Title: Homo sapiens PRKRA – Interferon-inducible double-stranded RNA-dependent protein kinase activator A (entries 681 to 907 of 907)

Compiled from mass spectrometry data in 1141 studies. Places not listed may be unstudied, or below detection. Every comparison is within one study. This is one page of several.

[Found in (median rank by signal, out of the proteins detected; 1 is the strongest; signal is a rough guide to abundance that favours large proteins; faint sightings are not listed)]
SK-BR-3 cells; rank 3500 of 5700 (2 studies, 3400 to 3500)
transplanted colon organoids; rank 3800 of 6700 (1 study)
renal proximal tubular epithelial cells (Homo sapiens with BK polyomavirus); rank 4000 of 7500 (1 study)
skull; rank 3300 of 5100 (1 study)
N/TERT-1 keratinocytes; rank 3900 of 6900 (1 study)
HCCLM3 cells; rank 3600 of 5800 (1 study)
1BR3-hTERT cells; rank 4100 of 7400 (1 study)
jejunal enterocytes; rank 3700 of 6200 (1 study)
metastatic pancreatic ductal adenocarcinoma tumor; rank 4100 of 7000 (1 study)
KYSE-270 cells; rank 4600 of 8300 (1 study)
BE(2)-C cells; rank 4300 of 7400 (1 study)
A375R cells; rank 3900 of 5600 (1 study)
fibroblasts (Homo sapiens with Murine respirovirus); rank 5000 of 7300 (1 study)

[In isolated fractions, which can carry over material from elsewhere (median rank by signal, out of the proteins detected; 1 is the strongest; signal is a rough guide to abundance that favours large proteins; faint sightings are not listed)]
Huh7 cells, polysomes; rank 160 of 1100 (1 study)
U2OS cells, microtubule-enriched residue; rank 440 of 2800 (1 study)
HEK293F cells, sucrose cushion pellet; rank 390 of 2000 (1 study)
HEK293 cells, polysome fractions 9-10; rank 470 of 2900 (1 study)
Huh7 cells, polysomes (Homo sapiens with Poliovirus); rank 280 of 990 (1 study)
HEK293 cells, polysome fractions 11-20; rank 450 of 2300 (1 study)
iPSC-derived cortical neurons, insoluble fraction; rank 570 of 3200 (1 study)
engineered vascular tissue, ECM-enriched extract (guanidine); rank 900 of 7800 (1 study)
frontal cortex, sarkosyl-insoluble fraction; rank 510 of 2100 (1 study)
kidney organoids, extracellular matrix; rank 660 of 3500 (1 study)
HEK293T cells, microsomes; rank 930 of 6400 (1 study)
aorta, heparin cation exchange peak; rank 550 of 1900 (1 study)
angular gyrus, sarkosyl-insoluble fraction; rank 1100 of 7500 (1 study)
NCCIT cells, membranes; rank 810 of 3400 (1 study)
angular gyrus, Sarkosyl-soluble fraction; rank 920 of 4000 (1 study)
engineered vascular tissue, soluble extract; rank 1300 of 8100 (1 study)
neuroblastoma xenograft, plasma membrane; rank 1100 of 4400 (1 study)
IMR-90 cells, insoluble fraction; rank 1500 of 7300 (1 study)
HEK293F cells, cytoplasm; rank 1400 of 5700 (1 study)
cerebral cortex, synaptoneurosomes; rank 1400 of 5400 (1 study)
rhabdomyosarcoma cells, membranes; rank 1300 of 4500 (1 study)
cerebral cortex, microvessels; rank 1600 of 6100 (1 study)

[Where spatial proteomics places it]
ribosome; Flp-In 293 cells, U2OS cells, SGBS adipocytes, iNeurons, CFBE41o- cells
nucleus (UniProt gives cytoplasm and perinuclear region); U2OS cells, NCI-H1568 cells, NCI-H1975 cells, NCI-H2009 cells, NCI-H727 cells, MRC-5 cells

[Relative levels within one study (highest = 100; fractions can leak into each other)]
haematopoietic and lymphoid cancer cell lines 100, pancreas cancer cell lines 73, autonomic ganglia cancer cell lines 71, liver cancer cell lines 70, down to thyroid cancer cells 43
HCC1937 cells 100, MDA-MB-453 cells 82, SUM185PE cells 76, MDA-MB-468 cells 74, down to HCC1599 cells 47
cortical neurons 100, neural progenitor cells 32, induced pluripotent stem cells 14
hepatic stellate cells 100, liver sinusoidal endothelial cells 47, Kupffer cells 7
Caki-2 cells 100, ACHN cells 89, ECRF24 cells 46, A-498 cells 41, down to Caki-1 cells 37
NB4 cells 100, RS4;11 cells 90, EOL-1 cells 90, U-937 cells 90, down to PLB-985 cells 27
RPMI-7951 cells 100, SK-MEL-1 cells 95, SH-4 cells 94, SK-MEL-3 cells 60, down to A375 cells 50
TT cells 100, COR-L24 cells 89, SU.86.86 cells 43, KYSE-270 cells 7
fractions of trophectoderm stem cells: nanovesicles 100, whole 34
U2OS cells 100, RPE1 cells 71, HCT116 cells 59, HEK293T cells 51
SNU-182 cells 100, HuH-6 cells 79, HepG2 cells 73, PLC/PRF/5 cells 72, down to PH5CH hepatocytes 28
SK-MEL-2 cells 100, Jurkat cells 98, K562 cells 84, MCF7 cells 79, down to LPS141 cells 49
SW1990 cells 100, HPAC cells 82, AsPC-1 cells 41, PANC-1 cells 36, down to Panc 10.05 cells 32
SNU-182 cells 100, Huh-6 cells 79, HepG2 cells 73, PLC/PRF/5 cells 72, down to PH5CM-LTb1 cells 21
SK-OV-3 cells 100, CaOV3 cells 81, KURAMOCHI cells 74, OVSAHO cells 55, down to ES-2 cells 32
fractions of HEK293T cells: microsomes 100, REEP5-positive ER membrane vesicles 54, whole 21
fractions of HEK293T cells: microsomes 100, SEC61b-positive ER membrane vesicles 44, whole 22

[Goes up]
riboflavin-deficient vs 1 µM riboflavin medium, 144 h, in human A375 melanoma cells: 1.9× (n=5)
actinomycin D + nutlin-3a vs untreated, in human A549 lung carcinoma cells (lysate): 2.9× (n=3)
triple-negative breast tumor vs matched adjacent non-tumor tissue, in surgically resected breast tissue from patients with triple-negative breast cancer: 1.8× (n=9)
SARS-CoV-2 infection (24 h) vs mock, in human Calu-3 cells: 1.3× (n=3)
neurons vs neural progenitor cells, in cortical neurons differentiated from human induced pluripotent stem cells vs neural progenitor cells differentiated from human induced pluripotent stem cells: 2.6× (n=6)
cortical organoids (IDMA medium) vs undifferentiated iPSCs, in 10-week cortical organoids differentiated from human induced pluripotent stem cells vs human induced pluripotent stem cells (UCLiOO017-A-1 line): 7.5× (n=3)
cortical organoids (BrainPhys medium) vs undifferentiated iPSCs, in 10-week cortical organoids differentiated from human induced pluripotent stem cells vs human induced pluripotent stem cells (UCLiOO017-A-1 line): 5.2× (n=3)
14 days of differentiation (PBS) vs undifferentiated, in human neural stem cells differentiated in culture for 14 days vs human neural stem cells in culture: 1.6× (n=3)
30 days of differentiation vs undifferentiated stem cells, in human neocortex-derived neuroepithelial stem cell cultures: 2.7× (n=3)
60 days of differentiation vs undifferentiated stem cells, in human neocortex-derived neuroepithelial stem cell cultures: 3.4× (n=3)
90 days of differentiation vs undifferentiated stem cells, in human neocortex-derived neuroepithelial stem cell cultures: 2.6× (n=3)
120 days of differentiation vs undifferentiated stem cells, in human neocortex-derived neuroepithelial stem cell cultures: 2.3× (n=2)
embryoid bodies vs iPSCs, in embryoid bodies differentiated from human hi12 iPSCs vs human hi12 induced pluripotent stem cells: 1.4× (n=3)
venetoclax-azacitidine resistant subline vs parental, in human HL-60 acute myeloid leukemia cells: 1.9× (n=4)
MERS-CoV infection (24 h) vs mock, in human Huh7 hepatoma cells: 1.5× (n=3)
poliovirus (4 h) vs mock, in polysomes isolated from human Huh7 cells: 1.6× (n=3)
day 7 vs day 0 of differentiation, in human imBMEP-A immortalized bone marrow erythroid progenitor cells: 2.1× (n=8)
Inflachromene (5 days) vs untreated, in proliferative early-passage human IMR90 lung fibroblasts: 1.6× (n=3)
induced hepatocytes vs iPSCs, both control, in induced hepatocytes differentiated from human iPSCs in culture vs human induced pluripotent stem cells: 1.8× (n=5)
Ngn2-induced neurons (18 days) vs hiPSCs, in human hiPSC-derived Ngn2-induced neurons vs human hiPSCs: 4.5× (n=2)
day 2 vs day 0 of neuronal differentiation, in H9 human embryonic stem cells differentiating into induced neurons by NGN2 induction: 1.3× (n=2)
day 4 vs day 0 of neuronal differentiation, in H9 human embryonic stem cells differentiating into induced neurons by NGN2 induction: 1.5× (n=2)
day 6 vs day 0 of neuronal differentiation, in H9 human embryonic stem cells differentiating into induced neurons by NGN2 induction: 1.6× (n=2)
day 8 vs day 0 of neuronal differentiation, in H9 human embryonic stem cells differentiating into induced neurons by NGN2 induction: 1.8× (n=2); this study has 2 more such comparisons
9 days of differentiation vs undifferentiated iPSCs, in human iPSC-derived NGN2-induced glial-free excitatory neurons (igNeurons) differentiated from iPSCs: 2.9× (n=3)
day 40 neurons vs undifferentiated iPSCs, in human iPSC-derived NGN2-induced glial-free excitatory neurons (igNeurons) differentiated from iPSCs: 4.3× (n=3)
day 7 of neuronal induction vs undifferentiated iPSCs, in human iPSC-derived cells carrying doxycycline-inducible NGN2, cultured feeder-free: 2.9× (n=3)
day 14 of neuronal induction vs undifferentiated iPSCs, in human iPSC-derived cells carrying doxycycline-inducible NGN2, cultured feeder-free: 3.4× (n=3)
day 7 of neuronal differentiation vs undifferentiated iPSCs, in human KOLF2.1J iPSCs differentiated into neurons in culture: 2.5× (n=5)
day 10 of neuronal differentiation vs undifferentiated iPSCs, in human KOLF2.1J iPSCs differentiated into neurons in culture: 3.1× (n=5)
day 14 of neuronal differentiation vs undifferentiated iPSCs, in human KOLF2.1J iPSCs differentiated into neurons in culture: 3.8× (n=5)
day 21 of neuronal differentiation vs undifferentiated iPSCs, in human KOLF2.1J iPSCs differentiated into neurons in culture: 4.1× (n=5)
day 28 of neuronal differentiation vs undifferentiated iPSCs, in human KOLF2.1J iPSCs differentiated into neurons in culture: 4.5× (n=5)
chromophobe renal cell carcinoma tumour vs adjacent healthy kidney tissue, in adjacent non-tumour kidney tissue from patients with chromophobe renal cell carcinoma: 1.5× (n=10)
day 15 of differentiation vs day 0, wild type, in human LUHMES cells differentiated towards neurons in culture: 2.8× (n=3)
classical Hodgkin lymphoma cells vs germinal centre B cells, in laser-microdissected cells from FFPE lymph node tissue of a patient with composite lymphoma: quantified only in cHL (n=4, technical repeats)
radioresistant vs parental (radiosensitive), in human MDA-MB-231 triple-negative breast cancer cells: 1.5× (n=3)
doxycycline-induced EWSR1-FLI1 knockdown vs untreated, in human MHH-ES-1 Ewing sarcoma cells with doxycycline-inducible EWSR1-FLI1 shRNA: 1.8× (n=3)
neural progenitor cells vs pluripotent stem cells, in neural progenitor cells differentiated from human induced pluripotent stem cells vs human induced pluripotent stem cells: 2.2× (n=6)
day 21 neural stem cells vs day 0 iPSCs, in 3D neural stem cell spheroids derived from human SBAD2 iPSCs by neural induction vs human SBAD2 induced pluripotent stem cells: 2.4× (n=5)
5 uM brequinar (24 h) vs DMSO, in human PaTu-8902 pancreatic cancer cells: 1.5× (n=3)
500 nM brequinar (7 days) vs DMSO, in human PaTu-8902 pancreatic cancer cells: 1.6× (n=3)
5 uM brequinar (7 days) vs DMSO, in human PaTu-8902 pancreatic cancer cells: 2.1× (n=3)
STAU1 knockdown vs control, in human RD embryonal rhabdomyosarcoma cells: 1.8× (n=3)
day 8 vs day 0 of neuronal induction, 2D culture, in human ReNcell neural stem cells differentiated into neurons: 1.8× (n=2)
day 18 vs day 0 of neuronal induction, 2D culture, in human ReNcell neural stem cells differentiated into neurons: 1.8× (n=2)
day 8 vs day 0 of neuronal induction, 3D culture, in human ReNcell neural stem cells differentiated into neurons: 1.4× (n=2)
day 18 vs day 0 of neuronal induction, 3D culture, in human ReNcell neural stem cells differentiated into neurons: 1.5× (n=2)
8 days vs 0 min of differentiation, in human pluripotent stem cells differentiating into cerebral organoids: 1.5× (n=4)
Semliki Forest virus infection vs mock, in human THP-1 cells: 1.7× (n=4)

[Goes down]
22Rv1 prostate cancer cells vs benign RWPE-1 cells, both in MEM, in human 22Rv1 prostate cancer cells vs human RWPE-1 benign prostate epithelial cells: 2.2× (n=3)
BRAF inhibitor-resistant vs sensitive A375 cells, in human A375 melanoma cells: 1.7× (n=3)
c9+FTLD-TDP vs healthy control, in brain tissue from human donors: 2.2× (n=10)
BT-549 triple-negative breast cancer cells vs non-tumorigenic MCF-10A cells, in human BT-549 breast cancer cells vs human MCF-10A breast epithelial cells: 3.2× (n=9)
STBD1 siRNA knockdown vs control siRNA, in human clear cell renal cell carcinoma (ccRCC) cell line cells: 1.7× (n=3)
cerebral amyloid angiopathy vs non-demented controls (Braak 0-3), in frontal cortex tissue homogenates from human donors: 3.7× (n=5)
iPSC 201B7 vs parental dermal fibroblasts, in human induced pluripotent stem cells 201B7 vs human dermal fibroblasts HDF1388 in culture: 7.4× (n=3)
aneurysm tissue without thrombus vs control aorta, in infrarenal abdominal aorta tissue from human adults: 2.3× (n=5)
day 13 of differentiation vs day 0 iPSCs, in human Ff-I01 iPSCs differentiated into hepatocyte-like cells in 2D culture: 1.4× (n=3)
day 17 of differentiation vs day 0 iPSCs, in human Ff-I01 iPSCs differentiated into hepatocyte-like cells in 2D culture: 2.1× (n=2)
day 21 of differentiation vs day 0 iPSCs, in human Ff-I01 iPSCs differentiated into hepatocyte-like cells in 2D culture: 2.1× (n=3)
chronic BRAF-inhibitor resistant vs parental, both DMSO-treated, in human K029A melanoma cells: 2.2× (n=3)
hepatocellular carcinoma vs intrahepatic cholangiocarcinoma on normal liver, in fresh-frozen tumour tissue from patients with liver or bile duct cancers: 2.8× (n=6)
LNCaP prostate cancer cells vs benign RWPE-1 cells, both in MEM, in human LNCaP prostate cancer cells vs human RWPE-1 benign prostate epithelial cells: 1.7× (n=3)
MDA-MB-231 triple-negative breast cancer cells vs non-tumorigenic MCF-10A cells, in human MDA-MB-231 breast cancer cells vs human MCF-10A breast epithelial cells: 2.8× (n=9)
day 59 duct-like organoids vs day 13 pancreatic progenitors, in pancreatic cells differentiated in vitro from human embryonic stem cell line HUES8: 1.6× (n=3)
Pladienolide B (1.5 nM, 48 h) vs untreated, in human SW620 colorectal adenocarcinoma cells: 1.3× (n=3)
Sertoli cell only syndrome vs obstructive azoospermia with normal spermatogenesis, in formalin-fixed paraffin-embedded testis biopsies from men with azoospermia: 1.9× (n=9)
etoposide-resistant WERI-ETOR vs parental WERI-RB1, in human WERI-RB1 retinoblastoma cells: 1.9× (n=5)

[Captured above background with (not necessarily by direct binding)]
TRIM25-R54P vs no TRIM25 (knockout), mock-infected, in TRIM25 co-immunoprecipitations from TRIM25-knockout human 293T cells with doxycycline-inducible TRIM25: quantified only in TRIM25 R54P (n=3)
TRIM25-R54P vs no TRIM25 (knockout), 32 h after Sindbis virus infection, in TRIM25 co-immunoprecipitations from TRIM25-knockout human 293T cells with doxycycline-inducible TRIM25: quantified only in TRIM25 R54P (n=3)
FLAG-DICER pull-down vs empty vector pull-down, both with control siRNA, in anti-FLAG pull-downs from human cultured cells: quantified only in DICER siCTRL (n=3)
ADAR1 p110 wild-type bait vs GFP control bait, no interferon, in tagged-bait pull-downs from human Flp-In T-REx 293 cells: quantified only in p110 WT untreated (n=3)
ADAR1 p150 wild-type bait vs GFP control bait, no interferon, in tagged-bait pull-downs from human Flp-In T-REx 293 cells: quantified only in p150 WT untreated (n=2)
ADAR1 p150 EAA mutant bait vs GFP control bait, no interferon, in tagged-bait pull-downs from human Flp-In T-REx 293 cells: quantified only in p150 EAA untreated (n=3)
One-STrEP-LGP2 pull-down vs One-STrEP-Cherry pull-down, in Strep-tag pull-downs from human HEK293 cells: quantified only in LGP2 bait (n=3)
wild-type FUBI-eS30-StHA pull-down vs HASt-GFP pull-down, in StrepTactin pull-downs from human HEK293 Flp-In T-REx cells: quantified only in FUBI-eS30 WT (n=3)
G73,74A FUBI-eS30-StHA pull-down vs HASt-GFP pull-down, in StrepTactin pull-downs from human HEK293 Flp-In T-REx cells: quantified only in G73,74A mutant (n=3)
G74V FUBI-eS30-StHA pull-down vs HASt-GFP pull-down, in StrepTactin pull-downs from human HEK293 Flp-In T-REx cells: quantified only in G74V mutant (n=3)
anti-ADAR1 IP vs IgG IP, in anti-ADAR1 pull-downs from human Flp-In T-REx 293 cells vs anti-IgG pull-downs from human Flp-In T-REx 293 cells: quantified only in ADAR1 IP (n=6)
AMP-Rlig1 pull-down vs bead control, unstressed cells, in pull-downs with recombinant AMP-Rlig1 from lysates of human HEK293 Rlig1-knockout cells vs pull-downs with beads alone from lysates of human HEK293 Rlig1-knockout cells: 18× (n=3)
AMP-Rlig1 pull-down vs bead control, menadione-treated cells, in pull-downs with recombinant AMP-Rlig1 from lysates of human HEK293 Rlig1-knockout cells vs pull-downs with beads alone from lysates of human HEK293 Rlig1-knockout cells: 16× (n=3)
GlcNAz labeling vs no GlcNAz, in GlcNAz click-chemistry pull-downs from human HEK293T cells: 10× (n=3)
wild-type eGFP-FUS co-IP vs FLAG-eGFP control co-IP, in anti-GFP co-IPs from human HEK293T cells expressing eGFP-tagged proteins: quantified only in WT FUS (n=3)
P525L eGFP-FUS co-IP vs FLAG-eGFP control co-IP, in anti-GFP co-IPs from human HEK293T cells expressing eGFP-tagged proteins: quantified only in P525L FUS (n=3)
anti-HA DICER IP vs anti-MYC control IP, both mock-infected, in immunoprecipitates from Dicer-knockout HEK293T cells stably expressing FLAG-HA-tagged human DICER: quantified only in DICER IP mock (n=3, technical repeats)
organic solvent extraction of cross-linked nucleic acid-protein complexes vs total cell lysate, in human 293T cells: 3.5× (n=3)
StrepII-GIGYF2 pull-down vs mock transfection beads, in StrepII pull-downs from human HEK293T cells: 4.4× (n=3)
StrepII-GIGYF2 pull-down from spliceostatin A-treated cells vs mock transfection beads, in StrepII pull-downs from human HEK293T cells: 3.6× (n=3)
full-length HA-NS1 (PR8, S103/I106, G184) pull-down vs untransfected control, in anti-HA pull-downs from human HEK293T cells: 88× (n=4)
full-length HA-NS1 (F103/M106, G184) pull-down vs untransfected control, in anti-HA pull-downs from human HEK293T cells: 56× (n=4)
CEP70 CC1-2 fragment pull-down vs RAF1 control pull-down, in anti-FLAG pull-downs from human HEK293T cells transfected with N-terminal Strep-Flag-tagged constructs: 5.3× (n=6)
K1 anti-dsRNA antibody pull-down vs control, in anti-dsRNA antibody pull-downs from human HEK293T cell lysate: 4.4× (n=4)
K1 anti-dsRNA antibody pull-down vs control, after RNase T1 treatment, in anti-dsRNA antibody pull-downs from RNase T1-treated human HEK293T cell lysate: 8.3× (n=4)
biotin-poly(I:C) pull-down vs control beads, in streptavidin bead pull-downs from human HEK293T cell lysate: 5.9× (n=4)
HA-PRRC2B long pull-down vs HA-mCherry control, in anti-HA pull-downs from human HEK293T cells transiently expressing HA-tagged proteins: 4.4× (n=4)
AFG3L2 E408Q-His pull-down vs cells without His-tagged bait, in anti-His pull-downs from human HEK293T Flp-In T-REx cells after DSP cross-linking and digitonin lysis: 2.4× (n=4)
anti-AAK1 IP from wild-type vs AAK1 knockout cells, in anti-AAK1 immunoprecipitates from human hTERT RPE1 cells: 4.5× (n=4)
HA-tagged IGF2BP2 pull-down vs empty-vector control pull-down, mock-infected, in anti-HA pull-downs from human Huh7.5 hepatoma cells: quantified only in IGF2BP2 mock (n=5)
CEP63 pull-down vs no-antibody control, DMSO-treated, in centrosome-bait immunoprecipitates from iPSC-derived human neural stem cells (day 15): quantified only in CEP63 DMSO (n=4)
wild-type FUS-eGFP pull-down vs untargeted control pull-down, in anti-GFP pull-downs from human iPSC-derived neurons: 5.1× (n=3)
P525L FUS-eGFP pull-down vs untargeted control pull-down, in anti-GFP pull-downs from human iPSC-derived neurons: 3.8× (n=3)
NDP52 IP vs control IP, both irradiated, in human Group 3 medulloblastoma cells: 2× (n=3)
TMEM9B-AS1 RNA pull-down vs negative control RNA pull-down, in RNA pull-downs from differentiated primary human skeletal muscle myotubes: 19× (n=3)
vA-202 lncRNA pull-down vs beads-only control, in streptavidin bead pull-downs from human ovarian cancer epithelial cell lysate: quantified only in vA-202 RNA (n=3)
FOSL1 pull-down vs control IgG, in anti-FOSL1 immunoprecipitates from in vitro differentiated human Th17 cells derived from umbilical cord blood naive CD4+ T cells: quantified only in FOSL1 IP (n=3)
poly(I:C) vs poly(C), in nucleic acid affinity pull-downs from lysates of human THP-1 cells: 3.5× (n=4)
poly(A:U) vs poly(U), in nucleic acid affinity pull-downs from lysates of human THP-1 cells: 2.1× (n=4)
CDK11 pull-down vs rabbit IgG, DMSO-treated cells, in pull-downs from nuclear and chromatin lysates of human THP-1 cells: quantified only in CDK11 DMSO (n=3)
CDK11 pull-down vs rabbit IgG, OTS964-treated cells, in pull-downs from nuclear and chromatin lysates of human THP-1 cells: quantified only in CDK11 OTS964 (n=3)
anti-SFPQ pull-down vs IgG pull-down, latent cells, in pull-downs from human TREx-BCBL1-RTA B cell lymphoma cells latently infected with KSHV: 6.3× (n=2)
GFP-FAM111A wild type with doxycycline vs no doxycycline, in GFP-Trap pull-downs from human U2OS cells with doxycycline-inducible GFP-FAM111 constructs: 2.8× (n=3)
XPC-GFP pull-down vs GFP-NLS pull-down, both UV-C irradiated, in anti-GFP pull-downs from human U2OS (FRT) XPC-knockout cells expressing GFP-tagged proteins: 2.8× (n=4)
GFP-TPX2 pull-down vs GFP alone, in anti-GFP pull-downs from human U2OS cells: quantified only in GFP-TPX2 (n=3)
MX2-TurboID fusion vs TurboID released from MX2 (T2A control), no interferon, in streptavidin pull-downs of biotinylated proteins from human U87-MG cells expressing doxycycline-induced MX2 constructs with TurboID: 2.3× (n=4)
MXP probe pull-down vs DMSO beads, in pull-downs from lysates of BRCA1-corrected human UWB1.289 ovarian cancer cells: quantified only in Corrected MXP (n=2)
MXP probe pull-down vs negative-control probe MXP-NC, in pull-downs from lysates of BRCA1-corrected human UWB1.289 ovarian cancer cells: quantified only in Corrected MXP (n=2)

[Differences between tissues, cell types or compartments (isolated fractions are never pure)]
embryonal carcinoma cells vs foreskin fibroblasts, in Homo sapiens: 3.1× lower (n=3)
nucleus vs cytosol, resting cells, in Homo sapiens CD4+ T cells: 1.9× lower (n=3)
membrane/organelle fraction vs cytosol, resting cells, in Homo sapiens CD4+ T cells: 2.2× lower (n=3)
nuclear vs cytoplasmic fraction, mock-infected, in Homo sapiens foreskin fibroblasts: 1.7× lower (n=3)
microsomes vs cell lysate, in human HEK293T cells expressing cleavable epitope-tagged REEP5: 4.5× higher (n=3)
microsomes vs cell lysate, in human HEK293T cells expressing cleavable epitope-tagged SEC61b: 4.3× higher (n=3)
HepG2 cells vs PH5CH hepatocytes, in Homo sapiens: 2.4× higher (n=3)
HLE cells vs PH5CH hepatocytes, in Homo sapiens: 2× higher (n=3)
HT-29 cells vs iPSCs, in Homo sapiens: 1.3× lower (n=3)
KURAMOCHI vs NIHOVCAR3 cells, in Homo sapiens: 1.8× higher (n=6)
hSYN1::dTomato+ neurons vs SOX2::EGFP+ progenitors at day 40, in Homo sapiens: 1.9× higher (n=3)
hSYN1::dTomato+ neurons vs SOX2::EGFP+ progenitors at day 120, in Homo sapiens: 1.4× higher (n=3)
PC3 vs 22RV1 cells, both vehicle controls in full medium, in Homo sapiens: 3× higher (n=2)
fibroblast-like synoviocytes vs mesenchymal stromal cells, in Homo sapiens: 1.7× lower (n=5)

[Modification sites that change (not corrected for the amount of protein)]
K187 acetylation (O75569): KANSL2 knockout vs wild type, in human JJN3 multiple myeloma cells: 1.4× lower (n=4)
K84 acetylation (O75569): HDAC3 knockout with catalytically inactive HDAC3 vs wild type, in human HAP1 cells: 1.3× lower (n=3)
S130 phosphorylation (O75569): 10% serum (10 min) vs untreated, in human cardiac myocytes (HCM) in culture: 1.8× lower (n=4)
S167 phosphorylation (O75569): 10% serum (10 min) vs untreated, in human cardiac myocytes (HCM) in culture: 2.5× higher (n=4)
S167 phosphorylation (O75569): 10% serum (10 min) vs untreated, in human HaCaT cells: 6× higher (n=4)
S167 phosphorylation (O75569): Salmonella infection (30 min) vs uninfected, in human HCT116 cells: 6.9× higher (n=3)
S167 phosphorylation (O75569): Salmonella infection (2 h) vs uninfected, in human HCT116 cells: 2.6× higher (n=3)
S167 phosphorylation (O75569): Salmonella infection for 2 h vs 30 min, in human HCT116 cells: 2.3× lower (n=3)
S167 phosphorylation (O75569): 10% serum (10 min) vs untreated, in human ML-1 cells: 1.8× higher (n=4)
S167 phosphorylation (O75569): copanlisib (24 h) vs vehicle control (24 h), in human pancreatic ductal adenocarcinoma cells: 2.2× higher (n=3)
S167 phosphorylation (O75569): copanlisib plus subasumstat (24 h) vs vehicle control (24 h), in human pancreatic ductal adenocarcinoma cells: 2.2× higher (n=3)
S167 phosphorylation (O75569): USP7 inhibitor (2 h) vs untreated, in human retinal pigment epithelial cells: 1.6× higher (n=3)
S167 phosphorylation (O75569): USP7 inhibitor (4 h) vs untreated, in human retinal pigment epithelial cells: 2× higher (n=2)
S167 phosphorylation (O75569): okadaic acid vs untreated, in human retinal pigment epithelial cells: 5.5× higher (n=3)
S167 phosphorylation (O75569): LB-100 (4 µM, 12 h) vs untreated, in human SW-480 colorectal adenocarcinoma cells: 3.5× higher (n=4)
S18 phosphorylation (O75569): hypoxia and glucose deprivation vs normoxia and glucose-replete, in human 5637 bladder cancer cells: 4.6× higher (n=3)
S18 phosphorylation (O75569): HBSS starvation (1 h) vs fed DMEM, in human A549 cells: 2.5× higher (n=6)
S18 phosphorylation (O75569): SARS-CoV-2 infection (24 h) vs mock, in human A549-ACE2 cells: 1.5× higher (n=3)
S18 phosphorylation (O75569): CRP-XL (10 µg/ml, 5 min) vs resting, in washed blood platelets from healthy adult volunteers: 2.6× higher (n=5)
S18 phosphorylation (O75569): VEGFA (5 min) vs untreated, in human coronary artery endothelial cells in culture: 3.3× higher (n=4)
S18 phosphorylation (O75569): VEGFA (15 min) vs untreated, in human coronary artery endothelial cells in culture: 4.6× higher (n=4)
S18 phosphorylation (O75569): 10% serum (10 min) vs untreated, in human HaCaT cells: 2.7× higher (n=4)
S18 phosphorylation (O75569): Salmonella infection (30 min) vs uninfected, in human HCT116 cells: 2.5× higher (n=3)
S18 phosphorylation (O75569): Salmonella infection (2 h) vs uninfected, in human HCT116 cells: 1.7× higher (n=3)
S18 phosphorylation (O75569): Salmonella infection for 2 h vs 30 min, in human HCT116 cells: 1.5× lower (n=3)
S18 phosphorylation (O75569): vvDD-IL2 vaccinia virus infection vs mock, in human PANC-1 pancreatic carcinoma cells: 1.5× higher (n=4)
S18 phosphorylation (O75569): 2 µM rosiglitazone vs solvent control, in differentiated human SGBS adipocytes at day 12: 1.8× higher (n=4)
S18 phosphorylation (O75569): SCF (8 min) vs untreated, in human skin-derived mast cells cultured from skin: 2.8× higher (n=3)
S18 phosphorylation (O75569): 4 days vs 0 min of differentiation, in human pluripotent stem cells differentiating into cerebral organoids: 1.4× higher (n=4)
S18 phosphorylation (O75569): 8 days vs 0 min of differentiation, in human pluripotent stem cells differentiating into cerebral organoids: 1.5× higher (n=4)
S22 phosphorylation (O75569): 30 min anti-IgM stimulation vs unstimulated, both with DMSO solvent, in human BL-2 Burkitt lymphoma cells: 2.1× higher (n=2)
S22 phosphorylation (O75569): vvDD-IL2 vaccinia virus infection vs mock, in human PANC-1 pancreatic carcinoma cells: 2.7× higher (n=4)
S22 phosphorylation (O75569): USP7 inhibitor (2 h) vs untreated, in human retinal pigment epithelial cells: 1.4× higher (n=3)
S22 phosphorylation (O75569): USP7 inhibitor (4 h) vs untreated, in human retinal pigment epithelial cells: 2.1× higher (n=2)
S22 phosphorylation (O75569): okadaic acid vs untreated, in human retinal pigment epithelial cells: 3.3× higher (n=3)
S22 phosphorylation (O75569): 2 µM rosiglitazone vs solvent control, in differentiated human SGBS adipocytes at day 12: 4.2× higher (n=4)
T171 phosphorylation (O75569): USP7 inhibitor (2 h) vs untreated, in human retinal pigment epithelial cells: 2.2× higher (n=3)
T171 phosphorylation (O75569): USP7 inhibitor (4 h) vs untreated, in human retinal pigment epithelial cells: 2.9× higher (n=2)
T171 phosphorylation (O75569): okadaic acid vs untreated, in human retinal pigment epithelial cells: 11× higher (n=3)
T20 phosphorylation (O75569): brigatinib (2.5 µM, 24 h) vs untreated, in human OVCAR-8 ovarian cancer cells: 2.4× lower (n=3)
T20 phosphorylation (O75569): USP7 inhibitor (4 h) vs untreated, in human retinal pigment epithelial cells: 1.5× higher (n=2)
T20 phosphorylation (O75569): okadaic acid vs untreated, in human retinal pigment epithelial cells: 2× higher (n=3)